== Endoplasmic reticulum chaperone BiP homolog (hsp-4) in Caenorhabditis elegans ==

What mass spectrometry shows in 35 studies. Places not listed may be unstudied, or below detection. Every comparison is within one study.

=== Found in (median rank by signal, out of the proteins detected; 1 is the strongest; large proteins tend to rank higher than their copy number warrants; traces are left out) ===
* whole animal [no. 270 of 3300 (4 studies, 220 to 420)]
* whole organism [no. 360 of 3800 (7 studies, 100 to 650)]
* embryo [no. 260 of 1900 (1 study)]
* whole body [no. 440 of 4700 (9 studies, middle half 170 to 500)]
* L4 larva [no. 400 of 3800 (2 studies, 390 to 410)]
* gonad [no. 330 of 2500 (1 study)]
* whole body (Caenorhabditis elegans with Salmonella enterica) [no. 130 of 320 (1 study)]
* young adult [no. 450 of 3000 (4 studies, 200 to 620)]
* dauer larva [no. 460 of 3100 (1 study)]
* whole worm [no. 330 of 1400 (1 study)]
* germline [no. 240 of 720 (1 study)]
* larva [no. 560 of 3300 (1 study)]
* intestine [no. 480 of 2100 (1 study)]
* gravid adult [no. 690 of 3400 (1 study)]
* adult worm [no. 540 of 2100 (1 study)]

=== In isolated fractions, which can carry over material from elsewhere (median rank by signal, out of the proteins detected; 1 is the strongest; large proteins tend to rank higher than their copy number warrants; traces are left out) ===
* L4 larva, mitochondria [no. 170 of 5900 (1 study)]
* whole animal, polysomes [no. 210 of 2900 (1 study)]
* whole-animal lysate, insoluble fraction [no. 410 of 2700 (1 study)]
* whole animal, insoluble fraction [no. 580 of 3900 (1 study)]
* whole-animal lysate, soluble fraction [no. 630 of 4000 (1 study)]

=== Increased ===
* adult day 10 vs adult day 1 [single whole adult Caenorhabditis elegans worms]: 1.8x (n=10)
* adult day 10 vs adult day 5 [single whole adult Caenorhabditis elegans worms]: 1.8x (n=10)
* day 5 vs day 1 of adulthood, wild type [whole adult C. elegans worms]: 1.6x (n=4)
* cisplatin (300 ug/ml, 6 h) vs untreated [1-day-old adult Caenorhabditis elegans wild-type worms]: 1.4x (n=4)

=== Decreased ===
* added Sip1 vs no added chaperone [insoluble fraction of lysate from non-synchronized hsp-17 deletion Caenorhabditis elegans heated at 37 °C]: 2x (n=4)

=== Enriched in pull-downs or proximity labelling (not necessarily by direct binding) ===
* GFP-SNA-1 anti-GFP pull-down vs control beads [immunoprecipitates from embryonic extract of Caenorhabditis elegans expressing GFP-tagged SNA-1]: quantified only in SNA-1 pull-down (n=3)
* TurboID::NPP-14 pull-down vs TurboID::PIE-1 3'UTR control [TurboID proximity-labelling pull-downs from adult Caenorhabditis elegans]: 2x (n=3)

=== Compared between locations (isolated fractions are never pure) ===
* gonad vs intestine, tissue pooled from five worms [Caenorhabditis elegans]: 1.6x higher (n=4)
* gonad vs intestine [Caenorhabditis elegans]: 2.6x lower (n=3)